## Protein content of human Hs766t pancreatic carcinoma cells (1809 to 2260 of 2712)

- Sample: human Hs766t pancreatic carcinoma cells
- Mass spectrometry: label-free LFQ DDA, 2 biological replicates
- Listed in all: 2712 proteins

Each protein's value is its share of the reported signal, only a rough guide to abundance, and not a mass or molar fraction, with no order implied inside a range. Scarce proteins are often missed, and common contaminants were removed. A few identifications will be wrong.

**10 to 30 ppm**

| gene | accession |
| --- | --- |
| ABCD1 | P33897 |
| ABHD12 | Q8N2K0 |
| ABLIM1 | O14639 |
| ACACA | Q13085 |
| ACADSB | P45954 |
| ACTR1B | P42025 |
| ADAM9 | Q13443 |
| ADNP | Q9H2P0 |
| AGFG1 | P52594 |
| AGPAT5 | Q9NUQ2 |
| ALCAM | Q13740 |
| ALDH4A1 | P30038 |
| AMDHD2 | Q9Y303 |
| AP1M1 | Q9BXS5 |
| AP2S1 | P53680 |
| APOBEC3G | Q9HC16 |
| APOOL | Q6UXV4 |
| ARF5 | P84085 |
| ARG2 | P78540 |
| ARHGEF2 | Q92974 |
| ARL8B | Q9NVJ2 |
| ARMCX3 | Q9UH62 |
| ARPC1A | Q92747 |
| ASNS | P08243 |
| ATG3 | Q9NT62 |
| ATP2B1 | P20020 |
| ATP5MF | P56134 |
| ATP6V0A1 | Q93050 |
| ATXN2 | Q99700 |
| BAIAP2 | Q9UQB8 |
| BCAP29 | Q9UHQ4 |
| BCAR1 | P56945 |
| BCCIP | Q9P287 |
| BCL2L1 | Q07817 |
| BCL2L13 | Q9BXK5 |
| BDH1 | Q02338 |
| BICD2 | Q8TD16 |
| BID | P55957 |
| BLMH | Q13867 |
| C12orf57 | Q99622 |
| C8orf82 | Q6P1X6 |
| CADM1 | Q9BY67 |
| CASK | O14936 |
| CC2D1B | Q5T0F9 |
| CCAR1 | Q8IX12 |
| CCDC124 | Q96CT7 |
| CCDC86 | Q9H6F5 |
| CCS | O14618 |
| CD109 | Q6YHK3 |
| CDC42BPB | Q9Y5S2 |
| CDH11 | P55287 |
| CDK11A | Q9UQ88 |
| CEBPZ | Q03701 |
| CHCHD4 | Q8N4Q1 |
| CHLSN | Q9BRJ6 |
| CHP1 | Q99653 |
| CIRBP | Q14011 |
| CLIP1 | P30622 |
| CLNS1A | P54105 |
| CLPB | Q9H078 |
| CMAS | Q8NFW8 |
| COA3 | Q9Y2R0 |
| COA4 | Q9NYJ1 |
| COG4 | Q9H9E3 |
| COL17A1 | Q9UMD9 |
| COPG2 | Q9UBF2 |
| COPS7B | Q9H9Q2 |
| COQ9 | O75208 |
| COX17 | Q14061 |
| CRKL | P46109 |
| CST3 | P01034 |
| CTNNBL1 | Q8WYA6 |
| CTSL | P07711 |
| CTSZ | Q9UBR2 |
| CUL1 | Q13616 |
| CUL2 | Q13617 |
| CUL5 | Q93034 |
| CUTA | O60888 |
| CYP2S1 | Q96SQ9 |
| CYP51A1 | Q16850 |
| DCTN4 | Q9UJW0 |
| DDAH2 | O95865 |
| DDX39A | O00148 |
| DDX47 | Q9H0S4 |
| DDX50 | Q9BQ39 |
| DDX56 | Q9NY93 |
| DFFA | O00273 |
| DIABLO | Q9NR28 |
| DKK1 | O94907 |
| DLG1 | Q12959 |
| DLGAP4 | Q9Y2H0 |
| DNAAF5 | Q86Y56 |
| DNAJC10 | Q8IXB1 |
| DNAJC13 | O75165 |
| DNAJC9 | Q8WXX5 |
| DOCK5 | Q9H7D0 |
| DPY30 | Q9C005 |
| DPYD | Q12882 |
| DTX3L | Q8TDB6 |
| EBNA1BP2 | Q99848 |
| ECHDC1 | Q9NTX5 |
| EIF2B1 | Q14232 |
| ELMO2 | Q96JJ3 |
| EMC1 | Q8N766 |
| ENAH | Q8N8S7 |
| ENO2 | P09104 |
| ENOPH1 | Q9UHY7 |
| EPB41L2 | O43491 |
| EPS15 | P42566 |
| EXOSC1 | Q9Y3B2 |
| EXOSC4 | Q9NPD3 |
| EXOSC7 | Q15024 |
| FAF1 | Q9UNN5 |
| FAH | P16930 |
| FAHD1 | Q6P587 |
| FAM107B | Q9H098 |
| FAM136A | Q96C01 |
| FAM83H | Q6ZRV2 |
| FAM98B | Q52LJ0 |
| FECH | P22830 |
| FERMT1 | Q9BQL6 |
| FKBP5 | Q13451 |
| FKBP7 | Q9Y680 |
| FKBP9 | O95302 |
| FLYWCH2 | Q96CP2 |
| GALNS | P34059 |
| GALNT1 | Q10472 |
| GATD3 | P0DPI2 |
| GCA | P28676 |
| GCDH | Q92947 |
| GIGYF2 | Q6Y7W6 |
| GIMAP4 | Q9NUV9 |
| GLRX5 | Q86SX6 |
| GMFB | P60983 |
| GMPPA | Q96IJ6 |
| GMPPB | Q9Y5P6 |
| GNA11 | P29992 |
| GNE | Q9Y223 |
| GNL3 | Q9BVP2 |
| GOLPH3 | Q9H4A6 |
| GPC1 | P35052 |
| GPD1L | Q8N335 |
| GRB2 | P62993 |
| GRIPAP1 | Q4V328 |
| GSDMD | P57764 |
| GSTM3 | P21266 |
| HCCS | P53701 |
| HDAC2 | Q92769 |
| HDGFL2 | Q7Z4V5 |
| HDHD5 | Q9BXW7 |
| HEATR1 | Q9H583 |
| HERC4 | Q5GLZ8 |
| HEXB | P07686 |
| HMGA2 | P52926 |
| HMGN1 | P05114 |
| HMGN3 | Q15651 |
| HPDL | Q96IR7 |
| HSBP1 | O75506 |
| HSPBP1 | Q9NZL4 |
| HTATIP2 | Q9BUP3 |
| IDH3G | P51553 |
| IFI35 | P80217 |
| IFIT5 | Q13325 |
| IGF2BP2 | Q9Y6M1 |
| IK | Q13123 |
| ILK | Q13418 |
| IPO4 | Q8TEX9 |
| IRF2BP2 | Q7Z5L9 |
| ISCU | Q9H1K1 |
| ISOC2 | Q96AB3 |
| IST1 | P53990 |
| ITCH | Q96J02 |
| KIAA1671 | Q9BY89 |
| KIF4A/KIF4B | O95239 |
| L2HGDH | Q9H9P8 |
| L3HYPDH | Q96EM0 |
| LAMTOR3 | Q9UHA4 |
| LARS2 | Q15031 |
| LBR | Q14739 |
| LCLAT1 | Q6UWP7 |
| LIMS1 | P48059 |
| LIN7C | Q9NUP9 |
| LIPA | P38571 |
| LNPK | Q9C0E8 |
| LOXL4 | Q96JB6 |
| LPCAT2 | Q7L5N7 |
| LRP1 | Q07954 |
| LRRC40 | Q9H9A6 |
| LSM14B | Q9BX40 |
| LSM2 | Q9Y333 |
| LSM4 | Q9Y4Z0 |
| LYAR | Q9NX58 |
| M6PR | P20645 |
| MAP1LC3B/MAP1LC3B2/MAP1LC3A | Q9GZQ8 |
| MAP2 | P11137 |
| MBNL1 | Q9NR56 |
| MCAT | Q8IVS2 |
| MCU | Q8NE86 |
| MGME1 | Q9BQP7 |
| MICALL1 | Q8N3F8 |
| MIEN1 | Q9BRT3 |
| MMS19 | Q96T76 |
| MOB1A | Q9H8S9 |
| MOV10 | Q9HCE1 |
| MRPL17 | Q9NRX2 |
| MRPL2 | Q5T653 |
| MRPL24 | Q96A35 |
| MRPL45 | Q9BRJ2 |
| MRPL46 | Q9H2W6 |
| MRPL49 | Q13405 |
| MRPS16 | Q9Y3D3 |
| MRPS17 | Q9Y2R5 |
| MRPS2 | Q9Y399 |
| MRPS25 | P82663 |
| MRPS26 | Q9BYN8 |
| MRPS30 | Q9NP92 |
| MRPS9 | P82933 |
| MRTO4 | Q9UKD2 |
| MTHFD2 | P13995 |
| MTPAP | Q9NVV4 |
| MTX1 | Q13505 |
| MX2 | P20592 |
| MYO18A | Q92614 |
| NAPG | Q99747 |
| NCAPD2 | Q15021 |
| NCLN | Q969V3 |
| NCOA4 | Q13772 |
| NCOA5 | Q9HCD5 |
| NDUFA13 | Q9P0J0 |
| NDUFA7 | O95182 |
| NDUFA9 | Q16795 |
| NDUFAF4 | Q9P032 |
| NDUFB1 | O75438 |
| NDUFC2 | O95298 |
| NDUFS7 | O75251 |
| NDUFV2 | P19404 |
| NECTIN1 | Q15223 |
| NENF | Q9UMX5 |
| NFS1 | Q9Y697 |
| NHLRC2 | Q8NBF2 |
| NHSL3 | Q9P206 |
| NIF3L1 | Q9GZT8 |
| NIP7 | Q9Y221 |
| NLN | Q9BYT8 |
| NOC2L | Q9Y3T9 |
| NOL6 | Q9H6R4 |
| NOLC1 | Q14978 |
| NPTN | Q9Y639 |
| NR3C1 | P04150 |
| NT5DC1 | Q5TFE4 |
| NUDCD2 | Q8WVJ2 |
| NUDT19 | A8MXV4 |
| NUDT4 | Q9NZJ9 |
| NUP107 | P57740 |
| NUP133 | Q8WUM0 |
| NUP160 | Q12769 |
| NUP54 | Q7Z3B4 |
| NUP62 | P37198 |
| OGT | O15294 |
| OPLAH | O14841 |
| OPTN | Q96CV9 |
| OSBPL3 | Q9H4L5 |
| OSBPL6 | Q9BZF3 |
| OVCA2 | Q8WZ82 |
| OXA1L | Q15070 |
| PAAF1 | Q9BRP4 |
| PACSIN3 | Q9UKS6 |
| PALM | O75781 |
| PALMD | Q9NP74 |
| PAPSS2 | O95340 |
| PBDC1 | Q9BVG4 |
| PDIA5 | Q14554 |
| PDLIM2 | Q96JY6 |
| PDS5A | Q29RF7 |
| PES1 | O00541 |
| PKP3 | Q9Y446 |
| PLSCR1 | O15162 |
| PMVK | Q15126 |
| POLB | P06746 |
| POLD1 | P28340 |
| POLDIP2 | Q9Y2S7 |
| POLDIP3 | Q9BY77 |
| POLR2B | P30876 |
| POLR2E | P19388 |
| PPCS | Q9HAB8 |
| PPP1CC | P36873 |
| PPP1R13L | Q8WUF5 |
| PPP1R8 | Q12972 |
| PPP3R1 | P63098 |
| PPP6R3 | Q5H9R7 |
| PPT1 | P50897 |
| PREP | P48147 |
| PRKRA | O75569 |
| PRPF4 | O43172 |
| PRPF40A | O75400 |
| PRSS23 | O95084 |
| PSMB10 | P40306 |
| PSME3IP1 | Q9GZU8 |
| PSMF1 | Q92530 |
| PSMG1 | O95456 |
| PSMG2 | Q969U7 |
| PSPH | P78330 |
| PTDSS2 | Q9BVG9 |
| PTK2 | Q05397 |
| PUM1 | Q14671 |
| PYM1 | Q9BRP8 |
| QKI | Q96PU8 |
| RAB32 | Q13637 |
| RAB3GAP1 | Q15042 |
| RAB3GAP2 | Q9H2M9 |
| RABGAP1 | Q9Y3P9 |
| RABGGTB | P53611 |
| RAD21 | O60216 |
| RAVER1 | Q8IY67 |
| RBBP9 | O75884 |
| RBM10 | P98175 |
| RBMS2 | Q15434 |
| RBX1 | P62877 |
| RFC2 | P35250 |
| RFC3 | P40938 |
| RGS10 | O43665 |
| RNF114 | Q9Y508 |
| RNF20 | Q5VTR2 |
| RNF40 | O75150 |
| RP2 | O75695 |
| RPE | Q96AT9 |
| RPF2 | Q9H7B2 |
| RPS6KA1 | Q15418 |
| RPS6KA3 | P51812 |
| RRAS | P10301 |
| RRAS2 | P62070 |
| RTCA | O00442 |
| RTF2 | Q9BY42 |
| SCCPDH | Q8NBX0 |
| SCRIB | Q14160 |
| SEC14L2 | O76054 |
| SEC16A | O15027 |
| SEC24D | O94855 |
| SEC62 | Q99442 |
| SEPTIN10 | Q9P0V9 |
| SEPTIN8 | Q92599 |
| SF3B5 | Q9BWJ5 |
| SH2D4A | Q9H788 |
| SH3BP4 | Q9P0V3 |
| SH3GLB2 | Q9NR46 |
| SLC17A5 | Q9NRA2 |
| SLC25A12 | O75746 |
| SLC25A22 | Q9H936 |
| SLC30A7 | Q8NEW0 |
| SMAP | O00193 |
| SMARCA5 | O60264 |
| SMARCC2 | Q8TAQ2 |
| SNAP29 | O95721 |
| SNRPB2 | P08579 |
| SNRPG/SNRPGP15 | P62308 |
| SNW1 | Q13573 |
| SNX5 | Q9Y5X3 |
| SON | P18583 |
| SORBS3 | O60504 |
| SP110 | Q9HB58 |
| SPRYD4 | Q8WW59 |
| SPTLC2 | O15270 |
| SRP19 | P09132 |
| SRRM1 | Q8IYB3 |
| SRSF11 | Q05519 |
| SRXN1 | Q9BYN0 |
| STK39 | Q9UEW8 |
| STRN | O43815 |
| STRN3 | Q13033 |
| STRN4 | Q9NRL3 |
| STT3B | Q8TCJ2 |
| STUB1 | Q9UNE7 |
| STX7 | O15400 |
| SULF2 | Q8IWU5 |
| SUPT5H | O00267 |
| SVIL | O95425 |
| SYAP1 | Q96A49 |
| SYNJ2BP | P57105 |
| TACC2 | O95359 |
| TAOK3 | Q9H2K8 |
| TBCE | Q15813 |
| TBL1XR1 | Q9BZK7 |
| TBL3 | Q12788 |
| TCEAL4 | Q96EI5 |
| TFB2M | Q9H5Q4 |
| TFPI2 | P48307 |
| TGOLN2 | O43493 |
| THOC2 | Q8NI27 |
| THOC3 | Q96J01 |
| THUMPD1 | Q9NXG2 |
| TIMM8A | O60220 |
| TK1 | P04183 |
| TKFC | Q3LXA3 |
| TMED2 | Q15363 |
| TMEM126A | Q9H061 |
| TMEM59 | Q9BXS4 |
| TMX2 | Q9Y320 |
| TOP1 | P11387 |
| TOR4A | Q9NXH8 |
| TPX2 | Q9ULW0 |
| TRAM1 | Q15629 |
| TRIOBP | Q9H2D6 |
| TRIP10 | Q15642 |
| TRMT1 | Q9NXH9 |
| TRMT6 | Q9UJA5 |
| TRNT1 | Q96Q11 |
| TSG101 | Q99816 |
| TSNAX | Q99598 |
| TSPAN15 | O95858 |
| TSPAN8 | P19075 |
| TST | Q16762 |
| TXN2 | Q99757 |
| TXNRD2 | Q9NNW7 |
| U2SURP | O15042 |
| UBE2G2 | P60604 |
| UBE2H | P62256 |
| UBE2L6 | O14933 |
| UBE4B | O95155 |
| UBL4A | P11441 |
| UBQLN2 | Q9UHD9 |
| UBTF | P17480 |
| UBXN1 | Q04323 |
| UBXN4 | Q92575 |
| UFC1 | Q9Y3C8 |
| UGT1A10/UGT1A8/UGT1A7 | Q9HAW8 |
| UQCC2 | Q9BRT2 |
| USP10 | Q14694 |
| USP24 | Q9UPU5 |
| UTP14A | Q9BVJ6 |
| VAMP5 | O95183 |
| VAMP7 | P51809 |
| VPS26B | Q4G0F5 |
| VPS28 | Q9UK41 |
| VSNL1 | P62760 |
| VTA1 | Q9NP79 |
| VWA8 | A3KMH1 |
| WASHC2C/WASHC2A | Q9Y4E1 |
| WDFY1 | Q8IWB7 |
| WDR36 | Q8NI36 |
| WDR43 | Q15061 |
| WDR5 | P61964 |
| WDR82 | Q6UXN9 |
| WNK1 | Q9H4A3 |
| YARS2 | Q9Y2Z4 |
| YKT6 | O15498 |
| YLPM1 | P49750 |
| ZC3H11A | O75152 |
| ZC3H14 | Q6PJT7 |
| ZC3H15 | Q8WU90 |
| ZFPL1 | O95159 |
| ZRANB2 | O95218 |
| ZW10 | O43264 |